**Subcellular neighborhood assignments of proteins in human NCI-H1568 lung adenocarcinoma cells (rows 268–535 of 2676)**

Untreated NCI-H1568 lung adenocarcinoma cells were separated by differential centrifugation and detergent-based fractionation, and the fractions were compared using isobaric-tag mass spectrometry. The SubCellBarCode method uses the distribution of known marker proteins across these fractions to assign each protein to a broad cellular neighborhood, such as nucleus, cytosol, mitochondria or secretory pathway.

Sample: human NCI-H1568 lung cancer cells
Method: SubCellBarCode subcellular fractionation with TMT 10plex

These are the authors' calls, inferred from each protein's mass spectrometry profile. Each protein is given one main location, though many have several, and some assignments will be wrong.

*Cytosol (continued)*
WDFY3
WDR19
WDR81
WDR91 | annotated in UniProt as early endosome membrane and late endosome membrane
XPO6
YRDC
ZFYVE1 | annotated in UniProt as Golgi and endoplasmic reticulum
ZNF277 | annotated in UniProt as nucleus

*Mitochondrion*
ABCB10
ABCB7
ABCB8
ADCK1
ADCK5 | annotated in UniProt as membrane
AFG3L2
AGK
AGPAT5
AKAP1
AP2A1 | annotated in UniProt as cell membrane and membrane
AP2B1 | annotated in UniProt as cell membrane and membrane
AP2M1 | annotated in UniProt as cell membrane and membrane
AP2S1 | annotated in UniProt as cell membrane and membrane
APOO
APOOL
ARMC1
ARMC10
ARMCX3
ATAD1
ATAD3A
ATAD3B
ATP10D | annotated in UniProt as cell membrane and endoplasmic reticulum
ATP5B
ATP5H
ATP5J
BAK1
BCL2L1
BCL2L11
BCL2L13
BCS1L
BDH1
BMP2K | annotated in UniProt as nucleus
BRF2 | annotated in UniProt as nucleus
C15orf61 | annotated in UniProt as secreted
C1orf159 | annotated in UniProt as membrane
C1orf226
C3orf33 | annotated in UniProt as membrane and secreted
CARD19
CCDC127
CCDC17
CCDC51
CCDC90B
CCHCR1 | annotated in UniProt as cytoplasm and nucleus
CD48 | annotated in UniProt as cell membrane and membrane raft
CEBPZOS
CEP164 | annotated in UniProt as cytoplasm and cytoskeleton
CEP57 | annotated in UniProt as nucleus and cytoplasm
CEPT1 | annotated in UniProt as endoplasmic reticulum and nucleus
CHCHD3
CHCHD6
CISD1
CISD3
CLDN4 | annotated in UniProt as cell junction and tight junction
CLPB
COA1
COA3
COMTD1 | annotated in UniProt as membrane
COQ10B
COQ2
COQ8B
COX10
COX11
COX15
COX18
COX20
COX4I1
COX5A
COX5B
COX6B1
COX6C
COX7A2
COX7A2L
COX7B
COX7C
CPT1A
CRLS1
CTNNAL1 | annotated in UniProt as cytoplasm and cytoskeleton
CYB5R1 | annotated in UniProt as membrane
CYC1
CYP27A1
DHODH
DMAC2
DNAJA3
DNAJC11
DNAJC15
DNAJC19
DNAJC28
DNAJC30
DSC2 | annotated in UniProt as cell membrane and cell junction
DSG2 | annotated in UniProt as cell membrane and cell junction
ECSIT
EEPD1
ELOVL4 | annotated in UniProt as endoplasmic reticulum
ELOVL7 | annotated in UniProt as endoplasmic reticulum
EPN2 | annotated in UniProt as cytoplasm and cytoplasmic vesicle
ERC2 | annotated in UniProt as cytoplasm and synapse
ETFDH
EXD2
EXOG
EXPH5
FAM162A
FAM210A
FAM210B
FAM46A
FAM83B | annotated in UniProt as cytoplasm and membrane
FAM83H | annotated in UniProt as cytoplasm and cytoskeleton
FBXL4
FBXO34
FERMT3 | annotated in UniProt as cell projection and podosome
FIS1
FRMD4B | annotated in UniProt as cytoplasm and cytoskeleton
FUNDC1
FUNDC2
GDAP1
GHITM
GPAM
GPD2
GTPBP6
GTPBP8
GULP1 | annotated in UniProt as cytoplasm
HADHA
HAX1
HCCS
HIP1 | annotated in UniProt as cytoplasm and nucleus
HSDL1
HSPG2 | annotated in UniProt as secreted and extracellular space
IFFO2
IMMP2L
IMMT
ITPRIPL2 | annotated in UniProt as membrane
KANK1 | annotated in UniProt as cytoplasm and cell cortex
KIAA1191 | annotated in UniProt as cytoplasm
KIAA1217 | annotated in UniProt as cytoplasm and cytoskeleton
KIF14 | annotated in UniProt as nucleus and cytoplasm
KIF7 | annotated in UniProt as cell projection and cilium
KMO
KRT19
KRT7 | annotated in UniProt as cytoplasm
LETM1
LETMD1
LRRC27
MAGI1 | annotated in UniProt as cell junction and tight junction
MAIP1
MAN1A1 | annotated in UniProt as Golgi
MAVS
MCU
MCUB
MCUR1
MFF
MFN1
MFN2
MGST1
MGST3
MICU1
MICU2
MICU3
MIEF1
MIGA1
MPC2
MPV17
MRS2
MT-ATP6
MT-CO1
MT-CO2
MT-CO3
MT-ND1
MT-ND2
MT-ND3
MT-ND5
MTCH1
MTCH2
MTFP1
MTFR1
MTFR1L
MTFR2
MTPAP
MTX1
MTX2
MTX3
MUL1
MYO19
NAP1L2 | annotated in UniProt as nucleus
NDUFA10
NDUFA11
NDUFA12
NDUFA13
NDUFA2
NDUFA4
NDUFA5
NDUFA6
NDUFA7
NDUFA8
NDUFA9
NDUFAF1
NDUFAF3
NDUFAF4
NDUFAF6
NDUFB10
NDUFB11
NDUFB3
NDUFB5
NDUFB6
NDUFB9
NDUFC1
NDUFC2
NDUFS1
NDUFS2
NDUFS3
NDUFS4
NDUFS5
NDUFS6
NDUFS7
NDUFS8
NDUFV1
NDUFV2
NDUFV3
NLRX1
NME3
NNT
NPTX2 | annotated in UniProt as secreted
NT5C3A | annotated in UniProt as cytoplasm and endoplasmic reticulum
OBSCN | annotated in UniProt as cytoplasm and myofibril
OCIAD1 | annotated in UniProt as endosome
OCIAD2
OMA1
OPA1
OXA1L
PDE6C | annotated in UniProt as cell membrane
PDF
PET100
PET117
PEX26 | annotated in UniProt as peroxisome
PGAM5
PGS1
PHB
PHB2
PHEX | annotated in UniProt as cell membrane
PIGB | annotated in UniProt as endoplasmic reticulum
PIGBOS1
PISD
PKP2 | annotated in UniProt as nucleus and cell junction
PLEC | annotated in UniProt as cytoplasm and cytoskeleton
PLEKHA7 | annotated in UniProt as cell junction and adherens junction
PLGRKT | annotated in UniProt as cell membrane
PNPLA8
PRADC1 | annotated in UniProt as secreted
PTPMT1
RACGAP1 | annotated in UniProt as nucleus and cytoplasm
RANBP6 | annotated in UniProt as cytoplasm and nucleus
RBFA
RDH13
RHOT1
RHOT2
RMDN2 | annotated in UniProt as membrane and cytoplasm
RMDN3
RMND1
RTN1 | annotated in UniProt as endoplasmic reticulum and Golgi
SAMM50
SCO1
SCO2